PF3D7_1316800, Protein transport protein SEC20, putative in Plasmodium falciparum

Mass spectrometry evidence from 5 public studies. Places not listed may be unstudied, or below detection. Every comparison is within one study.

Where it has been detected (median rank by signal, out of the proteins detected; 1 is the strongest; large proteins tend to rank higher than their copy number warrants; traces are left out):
cultured cells (Plasmodium falciparum with Homo sapiens)	no. 900 of 2500 (1 study)
gametocytes	no. 1600 of 4300 (1 study)
asexual blood stage (Plasmodium falciparum with Homo sapiens)	no. 2800 of 5900 (1 study)
cultured cells	no. 2200 of 3800 (2 studies, 1900 to 2500)

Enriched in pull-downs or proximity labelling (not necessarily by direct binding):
rapalog-induced miniTurbo recruitment to PfVAP vs no rapalog — streptavidin pull-downs from Plasmodium falciparum 3D7 blood-stage parasites expressing 2xFKBP-PfVAP and FRB-miniTurbo — 2× (n=3)